## Small ribosomal subunit protein uS17 (RPS11) in Bos taurus

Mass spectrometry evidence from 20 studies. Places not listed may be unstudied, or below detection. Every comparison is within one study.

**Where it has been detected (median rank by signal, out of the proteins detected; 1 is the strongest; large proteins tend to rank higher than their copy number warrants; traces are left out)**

- granulosa cells: no. 180 of 4100 (1 study)
- myoblasts: no. 290 of 4800 (1 study)
- submandibular gland: no. 240 of 3100 (1 study)
- endometrial epithelial cells: no. 220 of 1700 (1 study)
- cumulus cells: no. 260 of 2100 (1 study)
- MDBK cells (Bos taurus with Caprine alphaherpesvirus 1): no. 320 of 3100 (1 study)
- MDBK cells: no. 360 of 3100 (1 study)
- anterior pituitary: no. 500 of 3800 (1 study)
- rumen epithelium: no. 470 of 3000 (1 study)
- testis: no. 730 of 4400 (1 study)
- blastocyst: no. 530 of 2200 (2 studies, 270 to 790)
- corpus luteum: no. 520 of 1700 (1 study)
- oocytes: no. 300 of 560 (1 study)
- kidney: no. 1500 of 5200 (1 study)
- milk somatic cells: no. 970 of 1500 (1 study)
- arcuate nucleus: no. 1800 of 4300 (1 study)

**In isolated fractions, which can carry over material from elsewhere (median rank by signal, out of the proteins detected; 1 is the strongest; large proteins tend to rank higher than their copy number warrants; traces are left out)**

- uterine fluid, extracellular vesicles: no. 120 of 1600 (2 studies, 110 to 120)
- fetal bovine serum, small extracellular vesicles: no. 170 of 800 (1 study)
- lens cortex, insoluble fraction: no. 360 of 1200 (1 study)

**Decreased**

- corpus luteum of German Fleckvieh dairy cows | estrous cycle day 8-12 vs day 5-7 | 2.3x (n=8)
- small extracellular vesicles isolated by ultracentrifugation from foetal bovine serum | heat inactivation after EV depletion vs no heat inactivation | 4.1x (n=3)
- primary bovine myoblast lines derived from skeletal muscle and expanded in culture | conventional differentiation medium vs undifferentiated myoblasts in myoblast medium | 1.9x (n=2)

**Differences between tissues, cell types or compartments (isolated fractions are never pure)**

- insoluble fraction of lens cortex fiber cells from bovine lenses | outer cortex region 1 vs outer cortex region 2 | 2.5x higher (n=4)
- soluble fraction of lens cortex fiber cells from bovine lenses | outer cortex region 1 vs outer cortex region 2 | quantified only in OC1 (n=4)